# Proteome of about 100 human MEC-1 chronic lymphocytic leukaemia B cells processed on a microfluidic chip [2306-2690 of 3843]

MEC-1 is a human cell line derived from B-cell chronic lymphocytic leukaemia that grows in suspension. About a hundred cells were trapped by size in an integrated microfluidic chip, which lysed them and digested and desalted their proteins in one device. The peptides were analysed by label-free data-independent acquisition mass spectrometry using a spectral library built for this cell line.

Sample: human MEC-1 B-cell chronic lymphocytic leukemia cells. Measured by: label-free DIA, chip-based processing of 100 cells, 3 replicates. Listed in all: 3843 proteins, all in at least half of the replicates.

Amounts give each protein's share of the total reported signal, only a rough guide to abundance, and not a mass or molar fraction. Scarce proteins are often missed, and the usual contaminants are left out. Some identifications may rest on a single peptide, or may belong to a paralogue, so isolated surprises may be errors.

HK1, Hexokinase-1 [34 ppm]
CHD1, Chromodomain-helicase-DNA-binding protein 1 [34 ppm]
ACBD6, Acyl-CoA-binding domain-containing protein 6 [34 ppm]
PPIE, Peptidyl-prolyl cis-trans isomerase E [34 ppm]
RFC1, Replication factor C subunit 1 [34 ppm]
BCL2L13, Bcl-2-like protein 13 [34 ppm]
ARFIP2, Arfaptin-2 [34 ppm]
NUDT4, Diphosphoinositol polyphosphate phosphohydrolase 2 [34 ppm]
DFFA, DNA fragmentation factor subunit alpha [34 ppm]
DYNC1I2, Cytoplasmic dynein 1 intermediate chain 2 [34 ppm]
THOC1, THO complex subunit 1 [34 ppm]
CWC25, Pre-mRNA-splicing factor CWC25 homolog [34 ppm]
CNPY3, Protein canopy homolog 3 [34 ppm]
RAB5IF, GEL complex subunit OPTI [34 ppm]
SH3GLB1, Endophilin-B1 [34 ppm]
APOOL, MICOS complex subunit MIC27 [34 ppm]
MARS2, Methionine--tRNA ligase, mitochondrial [34 ppm]
TNFAIP8, Tumor necrosis factor alpha-induced protein 8 [34 ppm]
STAG2, Cohesin subunit SA-2 [34 ppm]
AP1S2, AP-1 complex subunit sigma-2 [34 ppm]
NUP85, Nuclear pore complex protein Nup85 [34 ppm]
TIGAR, Fructose-2,6-bisphosphatase TIGAR [34 ppm]
POLR2A, DNA-directed RNA polymerase II subunit RPB1 [34 ppm]
CD81, CD81 antigen [34 ppm, seen in 2 of 3]
RNMT, mRNA cap guanine-N(7) methyltransferase [34 ppm]
TOMM22, Mitochondrial import receptor subunit TOM22 homolog [34 ppm]
RPL37A, Large ribosomal subunit protein eL43 [33 ppm]
MED16, Mediator of RNA polymerase II transcription subunit 16 [33 ppm]
CASP8, Caspase-8 [33 ppm]
NUDT3, Diphosphoinositol polyphosphate phosphohydrolase 1 [33 ppm]
ZPR1, Zinc finger protein ZPR1 [33 ppm]
TPX2, Targeting protein for Xklp2 [33 ppm]
HSD17B12, Very-long-chain 3-oxoacyl-CoA reductase [33 ppm]
FBXL18, F-box/LRR-repeat protein 18 [33 ppm]
TXLNG, Gamma-taxilin [33 ppm]
YTHDC1, YTH domain-containing protein 1 [33 ppm]
ALDH6A1, Methylmalonate-semialdehyde/malonate-semialdehyde dehydrogenase [acylating], mitochondrial [33 ppm]
NUBP2, Cytosolic Fe-S cluster assembly factor NUBP2 [33 ppm]
RMDN3, Regulator of microtubule dynamics protein 3 [33 ppm]
MED17, Mediator of RNA polymerase II transcription subunit 17 [33 ppm]
NOC4L, Nucleolar complex protein 4 homolog [33 ppm]
UPF2, Regulator of nonsense transcripts 2 [33 ppm]
UBE2O, (E3-independent) E2 ubiquitin-conjugating enzyme [33 ppm]
AARSD1, Alanyl-tRNA editing protein Aarsd1 [33 ppm]
TIMM8B, Mitochondrial import inner membrane translocase subunit Tim8 B [33 ppm]
REEP5, Receptor expression-enhancing protein 5 [33 ppm]
FAM98A, Protein FAM98A [33 ppm]
PLP2, Proteolipid protein 2 [33 ppm]
DNAJB6, DnaJ homolog subfamily B member 6 [33 ppm]
TBC1D5, TBC1 domain family member 5 [33 ppm]
ITGA4, Integrin alpha-4 [33 ppm]
FBXW11, F-box/WD repeat-containing protein 11 [33 ppm]
DHX38, Pre-mRNA-splicing factor ATP-dependent RNA helicase PRP16 [33 ppm]
NDE1, Nuclear distribution protein nudE homolog 1 [33 ppm]
CHMP2B, Charged multivesicular body protein 2b [33 ppm]
HSD17B8, (3R)-3-hydroxyacyl-CoA dehydrogenase [33 ppm]
GOLPH3, Golgi phosphoprotein 3 [33 ppm]
CTNNBL1, Beta-catenin-like protein 1 [33 ppm]
UBFD1, Ubiquitin domain-containing protein UBFD1 [33 ppm, seen in 2 of 3]
RAD18, E3 ubiquitin-protein ligase RAD18 [33 ppm]
AUP1, Lipid droplet-regulating VLDL assembly factor AUP1 [32 ppm]
EEFSEC, Selenocysteine-specific elongation factor [32 ppm]
DRG2, Developmentally-regulated GTP-binding protein 2 [32 ppm]
MRM2, rRNA methyltransferase 2, mitochondrial [32 ppm]
ACYP1, Acylphosphatase-1 [32 ppm]
FLOT2, Flotillin-2 [32 ppm]
ACY1, Aminoacylase-1 [32 ppm, seen in 2 of 3]
MRPL55, Large ribosomal subunit protein mL55 [32 ppm]
MRPS25, Small ribosomal subunit protein mS25 [32 ppm]
SRP19, Signal recognition particle 19 kDa protein [32 ppm, seen in 2 of 3]
CIAO2A, Cytosolic iron-sulfur assembly component 2A [32 ppm]
FCRLA, Fc receptor-like A [32 ppm]
ADPRS, ADP-ribosylhydrolase ARH3 [32 ppm]
CLASP2, CLIP-associating protein 2 [32 ppm, seen in 2 of 3]
WASF2, Actin-binding protein WASF2 [32 ppm]
TMOD1, Tropomodulin-1 [32 ppm]
FKBP8, Peptidyl-prolyl cis-trans isomerase FKBP8 [32 ppm]
DHX29, ATP-dependent RNA helicase DHX29 [32 ppm]
SUMF2, Inactive C-alpha-formylglycine-generating enzyme 2 [32 ppm]
ROCK1, Rho-associated protein kinase 1 [32 ppm]
CAMK2D, Calcium/calmodulin-dependent protein kinase type II subunit delta [32 ppm]
RIPK1, Receptor-interacting serine/threonine-protein kinase 1 [32 ppm, seen in 2 of 3]
KIF15, Kinesin-like protein KIF15 [32 ppm]
UPF3B, Regulator of nonsense transcripts 3B [32 ppm]
ABHD10, Palmitoyl-protein thioesterase ABHD10, mitochondrial [32 ppm]
CRNKL1, Crooked neck-like protein 1 [32 ppm]
TUBB6, Tubulin beta-6 chain [32 ppm]
TMUB1, Transmembrane and ubiquitin-like domain-containing protein 1 [32 ppm]
CCDC43, Coiled-coil domain-containing protein 43 [32 ppm, seen in 2 of 3]
CDK4, Cyclin-dependent kinase 4 [32 ppm]
GRN, Progranulin [32 ppm]
TRMT6, tRNA (adenine(58)-N(1))-methyltransferase non-catalytic subunit TRM6 [32 ppm]
POMP, Proteasome maturation protein [32 ppm]
ATP2B1, Plasma membrane calcium-transporting ATPase 1 [32 ppm]
DOK3, Docking protein 3 [31 ppm]
NBN, Nibrin [31 ppm]
SNAPIN, SNARE-associated protein Snapin [31 ppm]
TRRAP, Transformation/transcription domain-associated protein [31 ppm, seen in 2 of 3]
AMPD2, AMP deaminase 2 [31 ppm]
NCK1, SH2/SH3 adapter protein NCK1 [31 ppm]
CLCC1, Chloride channel CLIC-like protein 1 [31 ppm]
NDUFA7, NADH dehydrogenase [ubiquinone] 1 alpha subcomplex subunit 7 [31 ppm]
MMS19, MMS19 nucleotide excision repair protein homolog [31 ppm]
COX15, Heme A synthase COX15 [31 ppm]
CEP128, Centrosomal protein of 128 kDa [31 ppm, seen in 2 of 3]
CSNK1A1, Casein kinase I isoform alpha [31 ppm]
SPC24, Kinetochore protein Spc24 [31 ppm]
DNAJC11, DnaJ homolog subfamily C member 11 [31 ppm]
NDUFA5, NADH dehydrogenase [ubiquinone] 1 alpha subcomplex subunit 5 [31 ppm]
CBX5, Chromobox protein homolog 5 [31 ppm]
BDH1, D-beta-hydroxybutyrate dehydrogenase, mitochondrial [31 ppm]
AHCTF1, Protein ELYS [31 ppm]
SZRD1, SUZ RNA-binding domain-containing [31 ppm]
HMG20A, High mobility group protein 20A [31 ppm, seen in 2 of 3]
ERGIC2, Endoplasmic reticulum-Golgi intermediate compartment protein 2 [31 ppm]
SLC27A4, Long-chain fatty acid transport protein 4 [31 ppm]
LANCL2, LanC-like protein 2 [31 ppm]
GOLM2, Protein GOLM2 [31 ppm]
SYF2, Pre-mRNA-splicing factor SYF2 [31 ppm]
ZNHIT2, Zinc finger HIT domain-containing protein 2 [31 ppm]
STK17A, Serine/threonine-protein kinase 17A [31 ppm]
VPS26B, Vacuolar protein sorting-associated protein 26B [31 ppm]
PRKAA1, 5'-AMP-activated protein kinase catalytic subunit alpha-1 [31 ppm, seen in 2 of 3]
TMED8, Protein TMED8 [31 ppm]
AP1G1, AP-1 complex subunit gamma-1 [31 ppm, seen in 2 of 3]
PCM1, Pericentriolar material 1 protein [31 ppm]
SLAMF6, SLAM family member 6 [31 ppm]
NAA35, N-alpha-acetyltransferase 35, NatC auxiliary subunit [31 ppm]
GINS4, DNA replication complex GINS protein SLD5 [31 ppm]
GPS1, COP9 signalosome complex subunit 1 [31 ppm]
C12orf57, Protein C10 [30 ppm]
CIAO1, Probable cytosolic iron-sulfur protein assembly protein CIAO1 [30 ppm]
TMED2, Transmembrane emp24 domain-containing protein 2 [30 ppm, seen in 2 of 3]
TACC3, Transforming acidic coiled-coil-containing protein 3 [30 ppm]
CDC23, Cell division cycle protein 23 homolog [30 ppm]
YTHDF3, YTH domain-containing family protein 3 [30 ppm]
SUPT6H, Transcription elongation factor SPT6 [30 ppm]
FTH1, Ferritin heavy chain [30 ppm]
MT-ND4, NADH-ubiquinone oxidoreductase chain 4 [30 ppm]
GTF3C1, General transcription factor 3C polypeptide 1 [30 ppm]
ERICH3, Glutamate-rich protein 3 [30 ppm]
SCO1, Protein SCO1 homolog, mitochondrial [30 ppm]
METTL14, N(6)-adenosine-methyltransferase non-catalytic subunit METTL14 [30 ppm]
PYGB, Glycogen phosphorylase, brain form [30 ppm]
SUN1, SUN domain-containing protein 1 [30 ppm]
DDX31, ATP-dependent DNA helicase DDX31 [30 ppm]
BET1L, BET1-like protein [30 ppm]
HCCS, Holocytochrome c-type synthase [30 ppm]
COQ9, Ubiquinone biosynthesis protein COQ9, mitochondrial [30 ppm]
KLF16, Krueppel-like factor 16 [30 ppm]
USP11, Ubiquitin carboxyl-terminal hydrolase 11 [30 ppm]
RRP36, Ribosomal RNA processing protein 36 homolog [30 ppm]
TUBGCP2, Gamma-tubulin complex component 2 [30 ppm]
BUD13, BUD13 homolog [30 ppm]
GTF3C2, General transcription factor 3C polypeptide 2 [30 ppm]
CNOT9, CCR4-NOT transcription complex subunit 9 [30 ppm]
NDUFB9, NADH dehydrogenase [ubiquinone] 1 beta subcomplex subunit 9 [30 ppm]
DBN1, Drebrin [30 ppm]
CARHSP1, Calcium-regulated heat-stable protein 1 [30 ppm, seen in 2 of 3]
HAGH, Hydroxyacylglutathione hydrolase, mitochondrial [30 ppm]
DHPS, Deoxyhypusine synthase [30 ppm]
COX7A2L, Cytochrome c oxidase subunit 7A2-like, mitochondrial [30 ppm]
AAMP, Angio-associated migratory cell protein [30 ppm]
IMPDH1, Inosine-5'-monophosphate dehydrogenase 1 [30 ppm]
IFITM1/IFITM3/IFITM2, Interferon-induced transmembrane protein 1 [30 ppm]
NDUFAF2, NADH dehydrogenase [ubiquinone] 1 alpha subcomplex assembly factor 2 [30 ppm]
PTBP3, Polypyrimidine tract-binding protein 3 [30 ppm]
NUP188, Nucleoporin NUP188 [30 ppm]
ATAD3B, ATPase family AAA domain-containing protein 3B [30 ppm]
BRAT1, Integrator complex assembly factor BRAT1 [30 ppm]
UBA5, Ubiquitin-like modifier-activating enzyme 5 [30 ppm]
COX20, Cytochrome c oxidase assembly protein COX20, mitochondrial [29 ppm, seen in 2 of 3]
INPPL1, Phosphatidylinositol 3,4,5-trisphosphate 5-phosphatase 2 [29 ppm]
SLC12A2, Solute carrier family 12 member 2 [29 ppm]
FUNDC2, FUN14 domain-containing protein 2 [29 ppm]
CAPNS1, Calpain small subunit 1 [29 ppm]
MSTO1, Protein misato homolog 1 [29 ppm]
UBAP2, Ubiquitin-associated protein 2 [29 ppm]
AP3S2, AP-3 complex subunit sigma-2 [29 ppm, seen in 2 of 3]
MOV10, Helicase MOV-10 [29 ppm]
ZGPAT, Zinc finger CCCH-type with G patch domain-containing protein [29 ppm, seen in 2 of 3]
CD300A, CMRF35-like molecule 8 [29 ppm]
ACACA, Acetyl-CoA carboxylase 1 [29 ppm]
PUM3, Pumilio homolog 3 [29 ppm]
MPDU1, Mannose-P-dolichol utilization defect 1 protein [29 ppm]
B3GAT3, Galactosylgalactosylxylosylprotein 3-beta-glucuronosyltransferase 3 [29 ppm]
LIMS1, LIM and senescent cell antigen-like-containing domain protein 1 [29 ppm]
IFI35, Interferon-induced 35 kDa protein [29 ppm]
SMARCA2, SWI/SNF-related matrix-associated actin-dependent regulator of chromatin subfamily A member 2 [29 ppm]
RAB29, Ras-related protein Rab-7L1 [29 ppm]
PLK1, Serine/threonine-protein kinase PLK1 [29 ppm]
TRAPPC4, Trafficking protein particle complex subunit 4 [29 ppm]
MRM1, rRNA methyltransferase 1, mitochondrial [29 ppm]
MDN1, Midasin [29 ppm]
NARS2, Asparaginyl-tRNA synthetase [29 ppm]
NUDT16L1, Tudor-interacting repair regulator protein [29 ppm]
MALSU1, Mitochondrial assembly of ribosomal large subunit protein 1 [29 ppm]
FAM162A, Protein FAM162A [29 ppm]
CHTOP, Chromatin target of PRMT1 protein [29 ppm]
PRMT7, Protein arginine N-methyltransferase 7 [29 ppm]
SPTLC1, Serine palmitoyltransferase 1 [29 ppm]
ATP13A1, Endoplasmic reticulum transmembrane helix translocase [29 ppm]
PLIN2, Perilipin-2 [29 ppm, seen in 2 of 3]
RAD1, Cell cycle checkpoint protein RAD1 [29 ppm]
IPO9, Importin-9 [29 ppm]
EEA1, Early endosome antigen 1 [29 ppm]
ELP1, Elongator complex protein 1 [29 ppm]
NFU1, NFU1 iron-sulfur cluster scaffold homolog, mitochondrial [29 ppm]
FAM114A2, Protein FAM114A2 [29 ppm]
GEMIN4, Gem-associated protein 4 [29 ppm, seen in 2 of 3]
ALDH3A2, Aldehyde dehydrogenase family 3 member A2 [29 ppm]
CTR9, RNA polymerase-associated protein CTR9 homolog [29 ppm]
RBM19, Probable RNA-binding protein 19 [29 ppm]
UBE2Z, Ubiquitin-conjugating enzyme E2 Z [29 ppm]
RIF1, Telomere-associated protein RIF1 [29 ppm]
STK38L, Serine/threonine-protein kinase 38-like [29 ppm]
COA7, Cytochrome c oxidase assembly factor 7 [29 ppm]
ADISSP, Adipose-secreted signaling protein [28 ppm]
CTU2, Cytoplasmic tRNA 2-thiolation protein 2 [28 ppm]
DYM, Dymeclin [28 ppm]
DOCK10, Dedicator of cytokinesis protein 10 [28 ppm]
CTDP1, RNA polymerase II subunit A C-terminal domain phosphatase [28 ppm]
TOM1, Target of Myb1 membrane trafficking protein [28 ppm]
MECR, Enoyl-[acyl-carrier-protein] reductase, mitochondrial [28 ppm, seen in 2 of 3]
SAMD1, Sterile alpha motif domain-containing protein 1 [28 ppm]
TSTD1, Thiosulfate:glutathione sulfurtransferase [28 ppm]
RIOK1, Serine/threonine-protein kinase RIO1 [28 ppm]
CMAS, N-acylneuraminate cytidylyltransferase [28 ppm]
RNF213, E3 ubiquitin-protein ligase RNF213 [28 ppm]
ANKRD17, Ankyrin repeat domain-containing protein 17 [28 ppm]
PDHX, Pyruvate dehydrogenase protein X component, mitochondrial [28 ppm]
TSFM, Elongation factor Ts, mitochondrial [28 ppm]
RPUSD2, Pseudouridylate synthase RPUSD2 [28 ppm]
GSK3A, Glycogen synthase kinase-3 alpha [28 ppm]
WDR70, WD repeat-containing protein 70 [28 ppm]
BTAF1, TATA-binding protein-associated factor 172 [28 ppm]
STRN, Striatin [28 ppm]
TRIM4, E3 ubiquitin-protein ligase TRIM4 [28 ppm]
LUC7L3, Luc7-like protein 3 [28 ppm]
GTF2H2/GTF2H2C, General transcription factor IIH subunit 2 [28 ppm]
EIF2B3, Translation initiation factor eIF2B subunit gamma [28 ppm]
SLC25A46, Mitochondrial outer membrane protein SLC25A46 [28 ppm]
KDM3B, Lysine-specific demethylase 3B [28 ppm]
NT5C3A, Cytosolic 5'-nucleotidase 3A [28 ppm]
DHRS4L1/DHRS4, Putative dehydrogenase/reductase SDR family member 4-like 1 [28 ppm, seen in 2 of 3]
LTV1, Protein LTV1 homolog [28 ppm]
OSBPL9, Oxysterol-binding protein-related protein 9 [28 ppm]
COA4, Cytochrome c oxidase assembly factor 4 homolog, mitochondrial [28 ppm]
ASMTL, Probable bifunctional dTTP/UTP pyrophosphatase/methyltransferase protein [28 ppm]
SEC62, Translocation protein SEC62 [28 ppm]
YIF1B, Protein YIF1B [27 ppm]
RBM28, RNA-binding protein 28 [27 ppm]
ATP6V0A1, V-type proton ATPase 116 kDa subunit a 1 [27 ppm, seen in 2 of 3]
RPF1, Ribosome production factor 1 [27 ppm]
MGAT1, Alpha-1,3-mannosyl-glycoprotein 2-beta-N-acetylglucosaminyltransferase [27 ppm]
ERGIC3, Endoplasmic reticulum-Golgi intermediate compartment protein 3 [27 ppm]
LCLAT1, Lysocardiolipin acyltransferase 1 [27 ppm]
NDUFAF1, Complex I intermediate-associated protein 30, mitochondrial [27 ppm]
BET1, BET1 homolog [27 ppm]
SEPHS2, Selenide, water dikinase 2 [27 ppm]
TRAPPC1, Trafficking protein particle complex subunit 1 [27 ppm, seen in 2 of 3]
CDK9, Cyclin-dependent kinase 9 [27 ppm]
POLR1A, DNA-directed RNA polymerase I subunit RPA1 [27 ppm]
ATP5IF1, ATPase inhibitor, mitochondrial [27 ppm, seen in 2 of 3]
VAV2, Guanine nucleotide exchange factor VAV2 [27 ppm]
CDKN2AIPNL, CDKN2AIP N-terminal-like protein [27 ppm]
RDH13, Retinol dehydrogenase 13 [27 ppm]
OSGEP, tRNA N6-adenosine threonylcarbamoyltransferase [27 ppm]
NOSIP, Nitric oxide synthase-interacting protein [27 ppm]
MDP1, Magnesium-dependent phosphatase 1 [27 ppm, seen in 2 of 3]
TP53BP1, TP53-binding protein 1 [27 ppm]
NDUFAB1, Acyl carrier protein, mitochondrial [27 ppm]
PEG10, Retrotransposon-derived protein PEG10 [27 ppm]
IQCA1L, IQ and AAA domain-containing protein 1-like [27 ppm, seen in 2 of 3]
INTS12, Integrator complex subunit 12 [27 ppm]
SLC29A1, Equilibrative nucleoside transporter 1 [27 ppm]
GAK, Cyclin-G-associated kinase [27 ppm]
MRPS11, Small ribosomal subunit protein uS11m [27 ppm]
STX18, Syntaxin-18 [27 ppm]
MAP7D1, MAP7 domain-containing protein 1 [27 ppm]
ZFAND1, AN1-type zinc finger protein 1 [27 ppm, seen in 2 of 3]
PLOD3, Multifunctional procollagen lysine hydroxylase and glycosyltransferase LH3 [27 ppm]
DNAJC2, DnaJ homolog subfamily C member 2 [27 ppm]
SUDS3, Sin3 histone deacetylase corepressor complex component SDS3 [27 ppm, seen in 2 of 3]
LANCL1, Glutathione S-transferase LANCL1 [27 ppm]
PPP1R9B, Neurabin-2 [27 ppm]
CEP170, Centrosomal protein of 170 kDa [27 ppm, seen in 2 of 3]
MLH1, DNA mismatch repair protein Mlh1 [27 ppm, seen in 2 of 3]
RBM33, RNA-binding protein 33 [26 ppm]
ERAP2, Endoplasmic reticulum aminopeptidase 2 [26 ppm]
LIMA1, LIM domain and actin-binding protein 1 [26 ppm]
CLIC4, Chloride intracellular channel protein 4 [26 ppm]
AP3M1, AP-3 complex subunit mu-1 [26 ppm]
EMC7, Endoplasmic reticulum membrane protein complex subunit 7 [26 ppm, seen in 2 of 3]
ELF1, ETS-related transcription factor Elf-1 [26 ppm]
TIMM22, Mitochondrial import inner membrane translocase subunit Tim22 [26 ppm]
EZH2, Histone-lysine N-methyltransferase EZH2 [26 ppm]
RPL26, Large ribosomal subunit protein uL24 [26 ppm]
CCNK, Cyclin-K [26 ppm, seen in 2 of 3]
AGL, Glycogen debranching enzyme [26 ppm]
DCK, Deoxycytidine kinase [26 ppm]
PPP4R3A, Serine/threonine-protein phosphatase 4 regulatory subunit 3A [26 ppm]
RPS17, Small ribosomal subunit protein eS17 [26 ppm]
RASSF9, Ras association domain-containing protein 9 [26 ppm]
NR3C1, Glucocorticoid receptor [26 ppm, seen in 2 of 3]
CCDC59, Thyroid transcription factor 1-associated protein 26 [26 ppm]
STK10, Serine/threonine-protein kinase 10 [26 ppm]
VPS28, Vacuolar protein sorting-associated protein 28 homolog [26 ppm]
VPS33A, Vacuolar protein sorting-associated protein 33A [26 ppm, seen in 2 of 3]
CDC45, Cell division control protein 45 homolog [26 ppm, seen in 2 of 3]
POM121C, Nuclear envelope pore membrane protein POM 121C [26 ppm]
SLAMF7, SLAM family member 7 [26 ppm]
GNE, Bifunctional UDP-N-acetylglucosamine 2-epimerase/N-acetylmannosamine kinase [26 ppm, seen in 2 of 3]
CTSS, Cathepsin S [26 ppm]
HAX1, HCLS1-associated protein X-1 [26 ppm]
ABCB7, Iron-sulfur clusters transporter ABCB7, mitochondrial [26 ppm, seen in 2 of 3]
SDE2, Splicing regulator SDE2 [26 ppm]
MTIF2, Translation initiation factor IF-2, mitochondrial [26 ppm]
ISG20, Interferon-stimulated gene 20 kDa protein [26 ppm]
ZCCHC3, Zinc finger CCHC domain-containing protein 3 [26 ppm, seen in 2 of 3]
TRMT2A, tRNA (uracil-5-)-methyltransferase homolog A [26 ppm, seen in 2 of 3]
HCK, Tyrosine-protein kinase HCK [26 ppm]
GOLGA3, Golgin subfamily A member 3 [26 ppm]
RABGGTA, Geranylgeranyl transferase type-2 subunit alpha [26 ppm]
COPS7B, COP9 signalosome complex subunit 7b [26 ppm]
CCDC25, Coiled-coil domain-containing protein 25 [26 ppm]
LEMD2, LEM domain-containing protein 2 [26 ppm]
GSDMD, Gasdermin-D [26 ppm]
CHAF1B, Chromatin assembly factor 1 subunit B [25 ppm]
UBE2A, Ubiquitin-conjugating enzyme E2 A [25 ppm]
TDP2, Tyrosyl-DNA phosphodiesterase 2 [25 ppm, seen in 2 of 3]
INCENP, Inner centromere protein [25 ppm]
CIP2A, Protein CIP2A [25 ppm]
PDCL3, Phosducin-like protein 3 [25 ppm]
SCFD1, Sec1 family domain-containing protein 1 [25 ppm]
SEPHS1, Selenide, water dikinase 1 [25 ppm]
RTF2, Replication termination factor 2 [25 ppm]
JAK1, Tyrosine-protein kinase JAK1 [25 ppm]
SCAMP1, Secretory carrier-associated membrane protein 1 [25 ppm, seen in 2 of 3]
KTI12, Protein KTI12 homolog [25 ppm]
ECD, Protein ecdysoneless homolog [25 ppm]
CDCA5, Sororin [25 ppm]
RACGAP1, Rac GTPase-activating protein 1 [25 ppm]
ITM2C, Integral membrane protein 2C [25 ppm]
TGS1, Trimethylguanosine synthase [25 ppm]
ALDH4A1, Delta-1-pyrroline-5-carboxylate dehydrogenase, mitochondrial [25 ppm, seen in 2 of 3]
ORC2, Origin recognition complex subunit 2 [25 ppm]
VAPB, Vesicle-associated membrane protein-associated protein B/C [25 ppm]
NOP9, Nucleolar protein 9 [25 ppm]
PSME4, Proteasome activator complex subunit 4 [25 ppm]
CKS1B, Cyclin-dependent kinases regulatory subunit 1 [25 ppm]
LYPLA2, Acyl-protein thioesterase 2 [25 ppm]
PCF11, Pre-mRNA cleavage complex 2 protein Pcf11 [25 ppm]
SERPINB6, Serpin B6 [25 ppm]
NMRAL1, NmrA-like family domain-containing protein 1 [25 ppm]
C2orf49, Ashwin [25 ppm]
SEC23B, Protein transport protein Sec23B [25 ppm]
COPS2, COP9 signalosome complex subunit 2 [25 ppm]
DHX33, ATP-dependent RNA helicase DHX33 [25 ppm]
IGBP1, Immunoglobulin-binding protein 1 [25 ppm]
MRPL42, Large ribosomal subunit protein mL42 [25 ppm]
EML2, Echinoderm microtubule-associated protein-like 2 [25 ppm]
NCF4, Neutrophil cytosol factor 4 [25 ppm]
TACC1, Transforming acidic coiled-coil-containing protein 1 [25 ppm]
ZNF687, Zinc finger protein 687 [25 ppm]
PAXX, Protein PAXX [25 ppm]
MTAP, S-methyl-5'-thioadenosine phosphorylase [25 ppm]
DNPH1, 5-hydroxymethyl-dUMP N-hydrolase [25 ppm]
ABHD11, sn-1-specific diacylglycerol lipase ABHD11 [25 ppm, seen in 2 of 3]
PGM3, Phosphoacetylglucosamine mutase [25 ppm]
PKN1, Serine/threonine-protein kinase N1 [25 ppm]
AVL9, Late secretory pathway protein AVL9 homolog [25 ppm]
SCYL2, SCY1-like protein 2 [25 ppm]
GPN1, GPN-loop GTPase 1 [25 ppm, seen in 2 of 3]
GEMIN6, Gem-associated protein 6 [25 ppm]
LDAH, Lipid droplet-associated hydrolase [25 ppm]
FSAF1, 40S small subunit processome assembly factor 1 [25 ppm]
MAX, Protein max [25 ppm]
TBCD, Tubulin-specific chaperone D [25 ppm]
ZC3H18, Zinc finger CCCH domain-containing protein 18 [24 ppm]
PLRG1, Pleiotropic regulator 1 [24 ppm]
BCKDHA, 2-oxoisovalerate dehydrogenase subunit alpha, mitochondrial [24 ppm]
FASTKD5, FAST kinase domain-containing protein 5, mitochondrial [24 ppm]
UNC119B, Protein unc-119 homolog B [24 ppm]
TK1, Thymidine kinase, cytosolic [24 ppm]